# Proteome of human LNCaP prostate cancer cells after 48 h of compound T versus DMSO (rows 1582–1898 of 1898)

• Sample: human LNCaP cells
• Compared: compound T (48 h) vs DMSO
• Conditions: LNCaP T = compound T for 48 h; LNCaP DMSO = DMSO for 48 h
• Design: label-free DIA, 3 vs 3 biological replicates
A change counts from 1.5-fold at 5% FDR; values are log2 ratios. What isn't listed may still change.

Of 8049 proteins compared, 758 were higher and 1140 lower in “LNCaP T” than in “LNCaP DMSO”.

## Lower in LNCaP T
gene name	log2 ratio	replicates agreeing
ZNF33A	-0.8	3/3
SHROOM3	-0.8	3/3
TAF7	-0.8	3/3
CPNE7	-0.8	3/3
TMEM132A	-0.8	3/3
PRR36	-0.8	3/3
KLHL5	-0.8	3/3
NME7	-0.8	3/3
POLA1	-0.8	3/3
SARG	-0.8	3/3
COX15	-0.8	3/3
C1orf21	-0.7	3/3
CPE	-0.7	3/3
CHRAC1	-0.7	3/3
GRK2	-0.7	3/3
USP6NL	-0.7	3/3
BAZ2A	-0.7	3/3
PLXNB3	-0.7	3/3
TTC38	-0.7	3/3
KIF14	-0.7	3/3
CMIP	-0.7	3/3
NAPEPLD	-0.7	3/3
HLA-DMB	-0.7	3/3
TRIM24	-0.7	3/3
SPON2	-0.7	3/3
RAD51C	-0.7	3/3
KANK2	-0.7	3/3
PLEKHB1	-0.7	3/3
KDM3B	-0.7	3/3
CIP2A	-0.7	3/3
LZTR1	-0.7	3/3
ABHD14A	-0.7	3/3
WDR5B	-0.7	3/3
DUSP22	-0.7	3/3
SCARB1	-0.7	3/3
NIBAN2	-0.7	3/3
POLR3G	-0.7	3/3
PRR14	-0.7	3/3
TANGO6	-0.7	3/3
EPHA6	-0.7	3/3
CD46	-0.7	3/3
ZNF430	-0.7	3/3
SEL1L3	-0.7	3/3
LIAT1	-0.7	2/2
RC3H2	-0.7	3/3
TYW1	-0.7	3/3
ABCG1	-0.7	3/3
HIRIP3	-0.7	3/3
ARHGAP8	-0.7	3/3
ALAS1	-0.7	3/3
POLD1	-0.7	3/3
ZNF146	-0.7	3/3
UBE2J2	-0.7	3/3
ASB3	-0.7	3/3
WRN	-0.7	3/3
NTHL1	-0.7	3/3
HOMER2	-0.7	3/3
FKBP8	-0.7	3/3
SSU72	-0.7	3/3
ATN1	-0.7	3/3
HASPIN	-0.7	3/3
MAP3K11	-0.7	2/2
ASXL2	-0.7	2/2
UBE2E1	-0.7	3/3
XBP1	-0.7	3/3
TUBD1	-0.7	2/2
POLR2C	-0.7	3/3
TMEM129	-0.7	3/3
PWWP2B	-0.7	3/3
TRIM23	-0.7	3/3
RAB26	-0.7	3/3
DHPS	-0.7	3/3
KDM1A	-0.7	3/3
NHSL3	-0.7	3/3
TTI1	-0.7	3/3
SLC1A3	-0.7	3/3
DSTYK	-0.7	3/3
FANCB	-0.7	3/3
GABARAP	-0.7	3/3
HPS3	-0.7	3/3
CDC42BPG	-0.7	3/3
AKT1S1	-0.7	3/3
ZNF581	-0.7	3/3
SUPT7L	-0.7	3/3
CMC2	-0.7	3/3
NUDT16	-0.7	3/3
IDI1	-0.7	3/3
KDM2A	-0.7	3/3
RIOK2	-0.7	3/3
JPH1	-0.7	2/2
SPC24	-0.7	3/3
CCNE1	-0.7	3/3
LARP4	-0.7	3/3
PRMT7	-0.7	3/3
GINS4	-0.7	3/3
ALKBH1	-0.7	3/3
CEP85	-0.7	3/3
TNRC6C	-0.7	3/3
RNF220	-0.7	3/3
PI4KB	-0.7	3/3
CDKAL1	-0.7	3/3
POLR1H	-0.7	3/3
CDPF1	-0.7	3/3
RCBTB1	-0.7	3/3
VANGL1	-0.7	3/3
CRACD	-0.7	3/3
XIAP	-0.7	3/3
ZBTB1	-0.7	3/3
SUGP2	-0.7	3/3
PTGFRN	-0.7	3/3
TAF1B	-0.7	3/3
CCDC88C	-0.7	3/3
ZNF609	-0.7	3/3
PPP3CB	-0.7	3/3
GOLPH3	-0.7	3/3
FBXO11	-0.7	2/2
RWDD3	-0.7	2/2
HSPA1A/HSPA1B	-0.7	3/3
LENG1	-0.7	3/3
SETD2	-0.7	3/3
DEGS1	-0.7	3/3
RNF167	-0.7	3/3
TAF6L	-0.7	3/3
HYPK	-0.7	3/3
BCL7B	-0.7	3/3
MCRIP1	-0.7	3/3
RNF168	-0.7	2/2
CENPH	-0.7	3/3
ZBTB10	-0.7	3/3
ZNF618	-0.7	3/3
PEX5	-0.7	3/3
MYO5C	-0.7	3/3
SLC25A38	-0.7	3/3
TMPRSS2	-0.7	3/3
TSEN34	-0.7	3/3
CA12	-0.7	3/3
POGK	-0.7	3/3
CHDH	-0.7	3/3
RPS21	-0.7	3/3
TCEAL1	-0.7	3/3
ZMYM4	-0.7	3/3
TUSC2	-0.7	3/3
EGFR	-0.7	3/3
SAC3D1	-0.7	3/3
WDHD1	-0.7	3/3
ANKRD40	-0.7	3/3
DSEL	-0.7	3/3
ZNF747	-0.7	3/3
SLX4	-0.7	3/3
RNF40	-0.7	3/3
TTC5	-0.7	3/3
GPAM	-0.7	3/3
CEBPB	-0.7	3/3
PPP2R3B	-0.7	3/3
EEF2	-0.7	3/3
BLM	-0.7	3/3
TNK2	-0.7	3/3
RPS19BP1	-0.7	3/3
SORT1	-0.7	3/3
WDR25	-0.7	3/3
PHF21A	-0.7	3/3
DENND5B	-0.7	3/3
HLA-A	-0.7	3/3
AMZ2	-0.7	3/3
MLH1	-0.7	3/3
CCDC88A	-0.7	2/2
RCCD1	-0.7	3/3
TMEM131L	-0.7	3/3
BUD31	-0.7	3/3
RBM4	-0.7	3/3
PPP1R13B	-0.7	3/3
SLC19A1	-0.7	3/3
TUT1	-0.7	3/3
ISCA1	-0.7	3/3
CMC1	-0.7	3/3
RFC1	-0.7	3/3
LYNX1	-0.7	3/3
PRIM2	-0.7	3/3
TMEM123	-0.7	3/3
MFGE8	-0.7	3/3
KIAA1958	-0.7	2/2
ANKRD9	-0.7	3/3
TLK1	-0.7	3/3
ZNF264	-0.7	3/3
YJU2B	-0.7	3/3
COPRS	-0.7	3/3
KBTBD6	-0.7	3/3
DNAJC30	-0.7	3/3
CNTLN	-0.7	3/3
SLC25A29	-0.7	3/3
RPS17	-0.7	3/3
LRIG2	-0.7	3/3
C19orf12	-0.7	3/3
ZCRB1	-0.7	3/3
ECE1	-0.6	3/3
RPS29	-0.6	3/3
AGAP3	-0.6	3/3
TBL1XR1	-0.6	3/3
RAB40C	-0.6	3/3
CST3	-0.6	2/2
PRR12	-0.6	3/3
WAC	-0.6	3/3
NCOR1	-0.6	3/3
SLAIN1	-0.6	3/3
RPS27L	-0.6	3/3
ZNF260	-0.6	2/2
ESRP2	-0.6	3/3
HDAC3	-0.6	3/3
CNBP	-0.6	3/3
FBXO44	-0.6	3/3
WDR62	-0.6	3/3
CARD14	-0.6	3/3
SETD3	-0.6	3/3
DHX8	-0.6	3/3
APC	-0.6	3/3
PARD6A	-0.6	3/3
TRPS1	-0.6	3/3
ICE2	-0.6	3/3
STAU1	-0.6	3/3
TBC1D22B	-0.6	3/3
CLDN3	-0.6	3/3
MIB2	-0.6	3/3
USP38	-0.6	3/3
G3BP1	-0.6	3/3
AGFG2	-0.6	3/3
HDLBP	-0.6	3/3
TFDP1	-0.6	3/3
RAVER2	-0.6	3/3
RPS10	-0.6	3/3
SLC7A6OS	-0.6	3/3
NCS1	-0.6	3/3
MMS22L	-0.6	3/3
NLRP2	-0.6	3/3
PNPLA4	-0.6	3/3
UBXN2A	-0.6	3/3
CNOT4	-0.6	3/3
C1orf122	-0.6	3/3
DQX1	-0.6	3/3
MPZL2	-0.6	3/3
TRIT1	-0.6	3/3
SEC14L1	-0.6	3/3
CEP192	-0.6	3/3
DYNC2H1	-0.6	3/3
GNB4	-0.6	3/3
CEP85L	-0.6	2/2
MRM2	-0.6	3/3
NPHP4	-0.6	2/2
JPT2	-0.6	3/3
GULP1	-0.6	3/3
CIAPIN1	-0.6	3/3
TOMM34	-0.6	3/3
C3orf38	-0.6	3/3
CCNDBP1	-0.6	3/3
NUFIP1	-0.6	3/3
EPHB3	-0.6	3/3
ADAM15	-0.6	3/3
MINK1	-0.6	3/3
VPS25	-0.6	3/3
TOP3A	-0.6	3/3
MLLT1	-0.6	3/3
UBE2L6	-0.6	3/3
POLR2J/POLR2J3	-0.6	3/3
BRPF3	-0.6	3/3
ZNF654	-0.6	3/3
NEK7	-0.6	3/3
HMGXB3	-0.6	3/3
SH2D4A	-0.6	3/3
POLK	-0.6	3/3
ALDH1A3	-0.6	3/3
MPHOSPH8	-0.6	3/3
VRK3	-0.6	3/3
SLX9	-0.6	3/3
KIAA0930	-0.6	3/3
TADA3	-0.6	3/3
NSMCE2	-0.6	3/3
SPTLC3	-0.6	3/3
SPATS2	-0.6	3/3
SUZ12	-0.6	3/3
TC2N	-0.6	3/3
CCDC12	-0.6	3/3
PHOSPHO2	-0.6	3/3
FTSJ1	-0.6	3/3
UBR7	-0.6	3/3
PYGO2	-0.6	3/3
HABP4	-0.6	3/3
HEATR5B	-0.6	3/3
MAD2L1	-0.6	3/3
RPS14	-0.6	3/3
ZMIZ1	-0.6	3/3
NR2F2	-0.6	3/3
WNK2	-0.6	3/3
C15orf61	-0.6	3/3
RBM4B	-0.6	3/3
NLGN2	-0.6	3/3
ROBO3	-0.6	3/3
MAT2A	-0.6	3/3
CEP350	-0.6	3/3
RTL8A	-0.6	3/3
PIP5K1A	-0.6	3/3
PPIL2	-0.6	3/3
STK11	-0.6	3/3
MYRIP	-0.6	3/3
AASDHPPT	-0.6	3/3
NDOR1	-0.6	3/3
LTV1	-0.6	3/3
PIP5K1C	-0.6	3/3
TXNL4A	-0.6	3/3
NOTCH1	-0.6	3/3
CDK8	-0.6	2/2
ATXN1L	-0.6	3/3
OSBPL5	-0.6	3/3
TAF9	-0.6	3/3
TTC4	-0.6	3/3
ENTR1	-0.6	3/3
ZNF594	-0.6	3/3
STRADA	-0.6	3/3
NSUN6	-0.6	3/3